**Mus musculus Setd1a, Histone-lysine N-methyltransferase SETD1A**

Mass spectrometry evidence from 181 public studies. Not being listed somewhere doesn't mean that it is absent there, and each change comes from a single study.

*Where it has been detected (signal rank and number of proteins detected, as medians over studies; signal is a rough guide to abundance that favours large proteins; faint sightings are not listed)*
induced regulatory T cells  no. 740 of 3800 (1 study)
nucleus pulposus  no. 870 of 4300 (1 study)
spermatogonia  no. 1200 of 5900 (2 studies, 660 to 1800)
embryo head  no. 2000 of 7400 (1 study)
MH22a cells  no. 1900 of 6300 (1 study)
bone marrow inflammatory monocytes  no. 2000 of 6700 (1 study)
B cells  no. 2200 of 6800 (2 studies, 2000 to 2400)
spermatocytes  no. 2300 of 7000 (1 study)
spleen B cells  no. 2100 of 5900 (2 studies, 2000 to 2300)
podocytes  no. 2500 of 7400 (1 study)
retina  no. 2300 of 6500 (2 studies, 2000 to 2700)
posterior presomitic mesoderm  no. 2500 of 7400 (1 study)
anterior presomitic mesoderm  no. 2600 of 7500 (1 study)
activated B cells  no. 2700 of 7800 (2 studies, 2400 to 2900)
pluripotent stem cells  no. 2600 of 7000 (1 study)
bone marrow-derived macrophages  no. 2600 of 7000 (4 studies, 1800 to 3000)
somites  no. 2700 of 7500 (1 study)
Th17 cells  no. 2400 of 6000 (1 study)
glomerulus  no. 2800 of 7400 (2 studies, 1200 to 4400)
neural stem cells  no. 2600 of 6200 (2 studies, 2000 to 3200)
lineage-negative bone marrow cells  no. 2100 of 4000 (1 study)
Th2 cells  no. 2800 of 7200 (2 studies)
hepatoma cells  no. 3100 of 8600 (1 study)
CD4+ T cells  no. 2800 of 7100 (6 studies, 2100 to 4000)
naive CD8+ T cells  no. 2400 of 4700 (2 studies, 2300 to 2500)
lymph node T cells  no. 2900 of 7000 (1 study)
round spermatids  no. 2900 of 7000 (1 study)
inhibitory forebrain neurons  no. 2200 of 3800 (1 study)
CD8+ T cells  no. 2900 of 6800 (10 studies, middle half 2800 to 3300)
blood progenitor cells  no. 3200 of 8300 (1 study)
T cells  no. 2900 of 6800 (2 studies, 2500 to 3400)
mIMCD-3 cells  no. 2600 of 5100 (2 studies, 2300 to 2900)
microglia  no. 3100 of 7000 (5 studies, 2800 to 3600)
lung adenocarcinoma cells  no. 2800 of 5500 (1 study)
testis  no. 3400 of 7800 (4 studies, 1600 to 4900)
primary myoblasts  no. 2500 of 4100 (1 study)
embryonic stem cells  no. 2800 of 5300 (18 studies, middle half 2600 to 3100)
activated splenocytes  no. 2800 of 5000 (1 study)
CGR8 cells  no. 3100 of 6000 (1 study)
head  no. 3000 of 5800 (1 study)
muscle stem cells  no. 3300 of 6900 (1 study)
embryo  no. 3000 of 5700 (1 study)
forebrain  no. 3500 of 7600 (1 study)
bone marrow  no. 3500 of 7600 (2 studies, 2800 to 4300)
fetal liver HSPCs  no. 2500 of 3800 (1 study)
embryonic fibroblasts  no. 3300 of 6500 (10 studies, middle half 2800 to 4200)
bone marrow monocytes  no. 2600 of 4100 (1 study)
NIH-3T3 cells  no. 3400 of 6800 (3 studies, 3100 to 4200)
J774A.1 cells  no. 3200 of 5900 (1 study)
B16-F10 cells  no. 3600 of 7400 (1 study)
ML-1 cells  no. 3500 of 7000 (1 study)
E0771 cells  no. 3200 of 6000 (1 study)
immortalized bone marrow-derived macrophages  no. 3100 of 5700 (2 studies, 2500 to 3800)
forebrain excitatory neurons  no. 2900 of 4700 (1 study)
thymus  no. 3700 of 7900 (2 studies, 3100 to 4400)
cortical neurons  no. 3700 of 7700 (2 studies, 3400 to 4100)
colon epithelium (Mus musculus with Citrobacter rodentium)  no. 3400 of 6300 (1 study)
kidney medullary cells  no. 2800 of 4200 (1 study)
ovary  no. 3600 of 6900 (2 studies, 3400 to 3900)
intestinal organoids  no. 3000 of 4600 (1 study)
gastruloids  no. 3100 of 5000 (1 study)
marginal zone B cells  no. 3100 of 4900 (1 study)
femur  no. 3500 of 6200 (1 study)
splenic marginal zone B cells  no. 3100 of 4900 (1 study)
lung  no. 4200 of 9100 (2 studies, 3200 to 5200)
MutuDC cells  no. 3600 of 6400 (1 study)
preMegE bone marrow progenitors  no. 2900 of 4200 (1 study)
pelvis  no. 3500 of 6100 (1 study)
lung fibroblasts  no. 3800 of 7100 (1 study)
preCFU-E bone marrow progenitors  no. 3000 of 4400 (1 study)
cerebellum  no. 3700 of 6900 (3 studies, 3000 to 4600)
spinal cord macrophages  no. 4100 of 8400 (1 study)
RAW264.7 cells  no. 3500 of 5700 (2 studies, 3400 to 3600)
forearm bone  no. 3700 of 6400 (1 study)
BMA3.1A7 cells  no. 3500 of 5500 (1 study)
Neuro-2a cells  no. 4000 of 7200 (2 studies, 3400 to 4500)
peritoneal exudate cells  no. 3200 of 4700 (1 study)
Hoxb8 progenitor cells  no. 3200 of 4800 (1 study)
heart  no. 3300 of 4900 (1 study)
cytotoxic T cells  no. 3900 of 6700 (4 studies, 3300 to 3900)
glomeruli  no. 4700 of 9700 (1 study)
neuroblastoma tumor  no. 4300 of 8200 (2 studies, 4300 to 4400)
neocortex  no. 3400 of 5100 (1 study)
liver  no. 3900 of 6500 (3 studies, 3400 to 7300)
AML cells  no. 3700 of 5600 (1 study)
midbrain  no. 3500 of 5100 (1 study)
IMG microglial cells  no. 4400 of 7700 (2 studies, 4100 to 4700)
striatum  no. 4200 of 7000 (2 studies, 3200 to 5100)
bEnd.3 cells  no. 3800 of 5600 (1 study)
cardiac outflow tract  no. 4100 of 6200 (1 study)
LM3 cells  no. 3900 of 5800 (1 study)
Ba/F3 cells  no. 3900 of 5700 (1 study)
mast cells  no. 4200 of 6600 (1 study)
embryonic cerebral cortex  no. 4100 of 6200 (2 studies, 3700 to 4500)
C2C12 cells  no. 4400 of 7200 (1 study)
spleen  no. 4700 of 7800 (8 studies, middle half 3700 to 5000)
primary neurons  no. 5200 of 9200 (1 study)
cerebral cortex  no. 4400 of 6300 (1 study)
pancreatic islets  no. 5200 of 8500 (2 studies, 4400 to 5900)
brain  no. 5400 of 9400 (3 studies, 5200 to 6700)
fibroblasts  no. 5000 of 7900 (1 study)
hippocampus  no. 5300 of 8400 (1 study)
pancreatic cancer cells  no. 4900 of 7100 (1 study)
colon  no. 6300 of 9400 (2 studies, 6100 to 6500)
kidney  no. 6800 of 11000 (1 study)

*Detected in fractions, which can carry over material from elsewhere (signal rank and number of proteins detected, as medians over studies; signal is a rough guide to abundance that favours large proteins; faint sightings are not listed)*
C2C12 cells, nucleus  no. 720 of 5800 (1 study)
embryonic stem cells, nuclear extract  no. 800 of 3800 (1 study)
embryonic stem cells, chromatin  no. 900 of 3500 (3 studies, 870 to 1600)
early differentiated embryonic stem cells, chromatin  no. 1100 of 4200 (1 study)
stem cells, chromatin  no. 1200 of 4600 (1 study)
embryonic stem cells, nucleus  no. 1300 of 4900 (2 studies, 880 to 1700)

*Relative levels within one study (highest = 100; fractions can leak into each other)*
microglia 100, BV-2 cells 14, cultured microglia 11
fractions of neural stem cells: nucleus 100, whole 35, cytosol 21

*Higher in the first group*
LPS (6 h) vs untreated — immortalized mouse macrophages (wild type) — 2.1x (n=3)
LPS (24 h) vs untreated — immortalized mouse macrophages (wild type) — 2.6x (n=3)
LPS (6 h) vs untreated, in MARCKS knockout cells — immortalized mouse macrophages with CRISPR MARCKS knockout — 2.5x (n=3)
LPS (24 h) vs untreated, in MARCKS knockout cells — immortalized mouse macrophages with CRISPR MARCKS knockout — 3.1x (n=3)
osmotic stress (sucrose 450 mosm/L, 24 h) vs control medium, both mock transfected — mouse embryonic fibroblast (MEF) cells — 1.9x (n=5)
osmotic stress (sucrose 450 mosm/L, 24 h) vs control medium, both Bpgm knockdown — mouse embryonic fibroblast (MEF) cells — 1.8x (n=5)

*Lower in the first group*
anti-IgM (40 h) vs naive — B cells purified from lymph nodes of adult C57BL/6 mice — 1.6x (n=3)
anti-IgM + anti-CD40 (40 h) vs naive — B cells purified from lymph nodes of adult C57BL/6 mice — 1.7x (n=3)
4 weeks vs 1 week of age — kidney of C57BL/6J mice — 2.3x (n=10)
LPS (100 ng/ml, 24 h) vs untrained — macrophages differentiated in culture from mouse Hoxb8 progenitors with M-CSF — 1.9x (n=4)
IgE, IL-4 and IL-33 vs untreated — cultured primary mouse mast cells — 1.6x (n=4)
beta-cell Vps41 knockout vs floxed control — pancreatic islets of female mice — 1.6x (n=3)

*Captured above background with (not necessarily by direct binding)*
anti-PER2 immunoprecipitation vs IgG control, wild-type extract — immunoprecipitates from liver nuclear extracts of mice — 4.3x (n=2)
anti-PER2 immunoprecipitation from wild-type vs Per1/2 knockout extract — immunoprecipitates from liver nuclear extracts of mice — 2.9x (n=2)

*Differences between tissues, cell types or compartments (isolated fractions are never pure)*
CD11b-high vs CD11b-low precursors, both from control mice — Mus musculus bone marrow monocytes — 1.6x higher (n=4)
nucleus vs whole cell input — mouse neural stem cells — 2.9x higher (n=4)
nucleus vs cytosol — mouse neural stem cells — 4.6x higher (n=4)
TIS vs parental cell lysate — Mus musculus T-cell blasts — 8.1x higher (n=3)
exosomes vs parental cell lysate — Mus musculus T-cell blasts — 3.4x higher (n=3)

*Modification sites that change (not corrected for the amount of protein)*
S1110 phosphorylation (E9PYH6): day 3 vs day 1 after plating, Erk1 R84H — mouse NIH3T3 cell clones stably expressing human Erk1 — 3.2x higher (n=3)
S1160 phosphorylation (E9PYH6): 4OHT induction of cRAF-ErT2 (2 h) vs non-induced, both with DMSO — Erk1-knockout, Erk2-null mouse embryonic stem cells expressing analogue-sensitive Erk2 Q103A and inducible cRAF-ErT2 — 1.6x higher (n=3)
S1160 phosphorylation (E9PYH6): 1-NM-PP1 vs DMSO pretreatment, both with 4OHT induction — Erk1-knockout, Erk2-null mouse embryonic stem cells expressing analogue-sensitive Erk2 Q103A and inducible cRAF-ErT2 — 1.7x lower (n=3)
S1176 phosphorylation (E9PYH6): BCNU and auranofin (2 h) vs untreated, both without insulin — 3T3-L1 adipocytes differentiated in culture from fibroblasts — 4.2x higher (n=4)
S1176 phosphorylation (E9PYH6): insulin stimulation vs no insulin, both untreated — 3T3-L1 adipocytes differentiated in culture from fibroblasts — 26x higher (n=4)
S1176 phosphorylation (E9PYH6): insulin (100 nM, 10 min) vs no insulin, in antimycin A-treated cells — mouse 3T3-L1 adipocytes differentiated in culture — 4.2x higher (n=4)
S1176 phosphorylation (E9PYH6): chronic insulin vs untreated, both insulin-stimulated — mouse 3T3-L1 adipocytes differentiated in culture — 5.9x lower (n=4)
S1176 phosphorylation (E9PYH6): antimycin A vs untreated, both insulin-stimulated — mouse 3T3-L1 adipocytes differentiated in culture — 2x lower (n=4)
S1176 phosphorylation (E9PYH6): HBSS starvation (1 h) vs fed DMEM, in ULK1-re-expressing cells — ULK1/ULK2 double knockout mouse embryonic fibroblasts — 5.5x lower (n=5)
S1255 phosphorylation (E9PYH6): Ybx1 shRNA knockdown vs non-targeting shRNA — mouse Ba/F3 pro-B cells expressing JAK2 V617F — 2x lower (n=4)
S1255 phosphorylation (E9PYH6): 72 h of epiblast-like cell induction vs untreated — mouse embryonic stem cells (E14TG2a) differentiated towards epiblast-like cells — 3.8x lower (n=4)
T1174 phosphorylation (E9PYH6): BCNU and auranofin (2 h) vs untreated, both without insulin — 3T3-L1 adipocytes differentiated in culture from fibroblasts — 4.3x higher (n=4)
T1174 phosphorylation (E9PYH6): insulin stimulation vs no insulin, both untreated — 3T3-L1 adipocytes differentiated in culture from fibroblasts — 26x higher (n=4)
T1174 phosphorylation (E9PYH6): insulin (100 nM, 10 min) vs no insulin, in dexamethasone-treated cells — mouse 3T3-L1 adipocytes differentiated in culture — quantified only in dex insulin (n=4)
T1174 phosphorylation (E9PYH6): chronic insulin vs untreated, both insulin-stimulated — mouse 3T3-L1 adipocytes differentiated in culture — 4.2x lower (n=4)
T1174 phosphorylation (E9PYH6): TNF vs untreated, both insulin-stimulated — mouse 3T3-L1 adipocytes differentiated in culture — 1.5x lower (n=4)
T1174 phosphorylation (E9PYH6): antimycin A vs untreated, both insulin-stimulated — mouse 3T3-L1 adipocytes differentiated in culture — 1.8x lower (n=4)
T1174 phosphorylation (E9PYH6): MEK inhibitor vs DMSO — mouse Ba/F3 pro-B cells expressing JAK2 V617F — quantified only in DMSO (n=4)
T1174 and/or S1176 phosphorylation (E9PYH6): JAK2 V617F vs wild-type JAK2, both untreated — mouse Ba/F3 pro-B cells expressing JAK2 — 3.1x higher (n=4)
T1174 and/or S1176 phosphorylation (E9PYH6): EPO vs untreated, wild-type JAK2 — mouse Ba/F3 pro-B cells expressing JAK2 — 2.6x higher (n=4)
T1174 and/or S1176 phosphorylation (E9PYH6): ruxolitinib and EPO vs EPO alone, wild-type JAK2 — mouse Ba/F3 pro-B cells expressing JAK2 — 4.8x lower (n=4)
T1247 phosphorylation (E9PYH6): Ybx1 shRNA knockdown vs non-targeting shRNA — mouse Ba/F3 pro-B cells expressing JAK2 V617F — 2.3x lower (n=4)
T1247 phosphorylation (E9PYH6): 72 h of epiblast-like cell induction vs untreated — mouse embryonic stem cells (E14TG2a) differentiated towards epiblast-like cells — 4x lower (n=4)
T1253 phosphorylation (E9PYH6): insulin (100 nM, 10 min) vs no insulin, in control cells — mouse 3T3-L1 adipocytes differentiated in culture — 4.7x higher (n=6)
T471 and/or S477 phosphorylation (E9PYH6): JAK2 V617F vs wild-type JAK2, both untreated — mouse Ba/F3 pro-B cells expressing JAK2 — quantified only in WT untreated (n=4)